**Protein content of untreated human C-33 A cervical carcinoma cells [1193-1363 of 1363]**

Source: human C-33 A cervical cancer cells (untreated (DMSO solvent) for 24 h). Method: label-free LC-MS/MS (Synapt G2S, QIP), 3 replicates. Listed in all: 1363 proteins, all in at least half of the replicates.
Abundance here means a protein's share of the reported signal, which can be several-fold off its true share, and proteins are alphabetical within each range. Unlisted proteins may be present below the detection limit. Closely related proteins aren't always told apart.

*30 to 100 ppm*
ACAT1 (Acetyl-CoA acetyltransferase, mitochondrial); ACTR1A (Alpha-centractin); ADSS2 (Adenylosuccinate synthetase isozyme 2); AIFM1 (Apoptosis-inducing factor 1, mitochondrial); AP1M1 (AP-1 complex subunit mu-1); ARL1 (ADP-ribosylation factor-like protein 1); ARL2 (ADP-ribosylation factor-like protein 2); BLVRA (Biliverdin reductase A); BRAT1 (Integrator complex assembly factor BRAT1); CAP2 (Adenylyl cyclase-associated protein 2); CARHSP1 (Calcium-regulated heat-stable protein 1); CBL (E3 ubiquitin-protein ligase CBL); CBX5 (Chromobox protein homolog 5); CCNB1 (G2/mitotic-specific cyclin-B1); CD2BP2 (CD2 antigen cytoplasmic tail-binding protein 2); CDK11A (Cyclin-dependent kinase 11A).
CDK11B (Cyclin-dependent kinase 11B); CDK4 (Cyclin-dependent kinase 4); CDK5 (Cyclin-dependent kinase 5); CDK7 (Cyclin-dependent kinase 7); CELF1 (CUGBP Elav-like family member 1); CHTOP (Chromatin target of PRMT1 protein); COPS5 (COP9 signalosome complex subunit 5); COPS6 (COP9 signalosome complex subunit 6); COPS8 (COP9 signalosome complex subunit 8); CPNE1 (Copine-1); CPSF3 (Cleavage and polyadenylation specificity factor subunit 3); CRKL (Crk-like protein); CUTA (Protein CutA); CYRIB (CYFIP-related Rac1 interactor B); DBI (Acyl-CoA-binding protein); DDOST (Dolichyl-diphosphooligosaccharide--protein glycosyltransferase 48 kDa subunit).
DLAT (Dihydrolipoyllysine-residue acetyltransferase component of pyruvate dehydrogenase complex, mitochondrial); DRAP1 (Dr1-associated corepressor); ECHS1 (Enoyl-CoA hydratase, mitochondrial); ELOB (Elongin-B); ELP1 (Elongator complex protein 1); ERO1A (ERO1-like protein alpha); ESD (S-formylglutathione hydrolase); EXOSC2 (Exosome complex component RRP4); EXOSC5 (Exosome complex component RRP46); EXOSC7 (Exosome complex component RRP42); EXOSC8 (Exosome complex component RRP43); FABP5P3 (Putative fatty acid-binding protein 5-like protein 3); FBXO22 (F-box only protein 22); FHL2 (Four and a half LIM domains protein 2); FXR2 (RNA-binding protein FXR2); GAR1 (H/ACA ribonucleoprotein complex subunit 1).
GNA12 (Guanine nucleotide-binding protein subunit alpha-12); GNAI2 (Guanine nucleotide-binding protein G(i) subunit alpha-2); GNAI3 (Guanine nucleotide-binding protein G(i) subunit alpha-3); GNAT3 (Guanine nucleotide-binding protein G(t) subunit alpha-3); GNPDA1 (Glucosamine-6-phosphate deaminase 1); GORASP2 (Golgi reassembly-stacking protein 2); GRB2 (Growth factor receptor-bound protein 2); GRHPR (Glyoxylate reductase/hydroxypyruvate reductase); GYS1 (Glycogen [starch] synthase, muscle); H1-5 (Histone H1.5); HDGFL2 (Hepatoma-derived growth factor-related protein 2); HSD17B10 (3-hydroxyacyl-CoA dehydrogenase type-2); IK (Protein Red); KYAT3 (Kynurenine--oxoglutarate transaminase 3); LAS1L (Ribosomal biogenesis protein LAS1L); LSM1 (U6 snRNA-associated Sm-like protein LSm1).
LSM14B (Protein LSM14 homolog B); LSM8 (U6 snRNA-associated Sm-like protein LSm8); LYPLA1 (Acyl-protein thioesterase 1); MAPK10 (Mitogen-activated protein kinase 10); MRGBP (MRG/MORF4L-binding protein); NAA11 (N-alpha-acetyltransferase 11); NAE1 (NEDD8-activating enzyme E1 regulatory subunit); NAPA (Alpha-soluble NSF attachment protein); NCDN (Neurochondrin); NDUFV2 (NADH dehydrogenase [ubiquinone] flavoprotein 2, mitochondrial); NELFCD (Negative elongation factor C/D); NIF3L1 (NIF3-like protein 1); NMD3 (60S ribosomal export protein NMD3); NOC2L (Nucleolar complex protein 2 homolog); NUDCD2 (NudC domain-containing protein 2); NUP133 (Nuclear pore complex protein Nup133).
NUP50 (Nuclear pore complex protein Nup50); NUP85 (Nuclear pore complex protein Nup85); OSBPL10 (Oxysterol-binding protein-related protein 10); OSBPL11 (Oxysterol-binding protein-related protein 11); PAAF1 (Proteasomal ATPase-associated factor 1); PAF1 (RNA polymerase II-associated factor 1 homolog); PAPSS2 (Bifunctional 3'-phosphoadenosine 5'-phosphosulfate synthase 2); PCMT1 (Protein-L-isoaspartate(D-aspartate) O-methyltransferase); PDCL3 (Phosducin-like protein 3); PFDN4 (Prefoldin subunit 4); POLR2E (DNA-directed RNA polymerases I, II, and III subunit RPABC1); POLR2H (DNA-directed RNA polymerases I, II, and III subunit RPABC3); PPP2R1B (Serine/threonine-protein phosphatase 2A 65 kDa regulatory subunit A beta isoform); PPP2R5D (Serine/threonine-protein phosphatase 2A 56 kDa regulatory subunit delta isoform); PPP5C (Serine/threonine-protein phosphatase 5); PQBP1 (Polyglutamine-binding protein 1).
PRMT3 (Protein arginine N-methyltransferase 3); PRPS1 (Ribose-phosphate pyrophosphokinase 1); PRPS2 (Ribose-phosphate pyrophosphokinase 2); PRPSAP1 (Phosphoribosyl pyrophosphate synthase-associated protein 1); PRRC1 (Protein PRRC1); PSMD9 (26S proteasome non-ATPase regulatory subunit 9); QKI (KH domain-containing RNA-binding protein QKI); RAB2A (Ras-related protein Rab-2A); RAB6A (Ras-related protein Rab-6A); RAB6B (Ras-related protein Rab-6B); RBM8A (RNA-binding protein 8A); RHEB (GTP-binding protein Rheb); RHOC (Rho-related GTP-binding protein RhoC); RNF2 (E3 ubiquitin-protein ligase RING2); RPA3 (Replication protein A 14 kDa subunit); RRS1 (Ribosome biogenesis regulatory protein homolog).
S100A13 (Protein S100-A13); SCAF8 (SR-related and CTD-associated factor 8); SEC22B (Vesicle-trafficking protein SEC22b); SETD3 (Actin-histidine N-methyltransferase); SKP1 (S-phase kinase-associated protein 1); SLC25A31 (ADP/ATP translocase 4); SNRPB2 (U2 small nuclear ribonucleoprotein B''); SNRPC (U1 small nuclear ribonucleoprotein C); SNX27 (Sorting nexin-27); SPC25 (Kinetochore protein Spc25); SRSF10 (Serine/arginine-rich splicing factor 10); SRSF11 (Serine/arginine-rich splicing factor 11); STOML2 (Stomatin-like protein 2, mitochondrial); TBCB (Tubulin-folding cofactor B); TIMM8A (Mitochondrial import inner membrane translocase subunit Tim8 A); TIPRL (TIP41-like protein).
TMOD3 (Tropomodulin-3); UBE2K (Ubiquitin-conjugating enzyme E2 K); UBE2S (Ubiquitin-conjugating enzyme E2 S); UFM1 (Ubiquitin-fold modifier 1); UTP4 (U3 small nucleolar RNA-associated protein 4 homolog); VASP (Vasodilator-stimulated phosphoprotein); VDAC3 (Non-selective voltage-gated ion channel VDAC3); ZC3H15 (Zinc finger CCCH domain-containing protein 15); ZPR1 (Zinc finger protein ZPR1).

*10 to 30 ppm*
AAGAB (Alpha- and gamma-adaptin-binding protein p34); ADISSP (Adipose-secreted signaling protein); AIP (AH receptor-interacting protein); ARPP19 (cAMP-regulated phosphoprotein 19); BSG (Basigin); CHCHD2 (Coiled-coil-helix-coiled-coil-helix domain-containing protein 2); CHCHD2P9 (Putative coiled-coil-helix-coiled-coil-helix domain-containing protein CHCHD2P9, mitochondrial); CMBL (Carboxymethylenebutenolidase homolog).
COPE (Coatomer subunit epsilon); DCUN1D5 (DCN1-like protein 5); DOHH (Deoxyhypusine hydroxylase); ENSA (Alpha-endosulfine); ETFA (Electron transfer flavoprotein subunit alpha, mitochondrial); FBXO2 (F-box only protein 2); HDGFL3 (Hepatoma-derived growth factor-related protein 3); IDH3A (Isocitrate dehydrogenase [NAD] subunit alpha, mitochondrial).
NCBP2 (Nuclear cap-binding protein subunit 2); NTMT1 (N-terminal Xaa-Pro-Lys N-methyltransferase 1); PPP1R7 (Protein phosphatase 1 regulatory subunit 7); PRKAR2B (cAMP-dependent protein kinase type II-beta regulatory subunit); RAB2B (Ras-related protein Rab-2B); RAB5A (Ras-related protein Rab-5A); RAB5B (Ras-related protein Rab-5B); RPP30 (Ribonuclease P protein subunit p30).
RSU1 (Ras suppressor protein 1); RTCA (RNA 3'-terminal phosphate cyclase); SH3BGRL (Adapter SH3BGRL); SPIN3 (Spindlin-3); SYPL1 (Synaptophysin-like protein 1); TBL1XR1 (F-box-like/WD repeat-containing protein TBL1XR1); TMEM33 (Transmembrane protein 33); UBA3 (NEDD8-activating enzyme E1 catalytic subunit).

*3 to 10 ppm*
C11orf54 (Ester hydrolase C11orf54); NUP35 (Nucleoporin NUP35).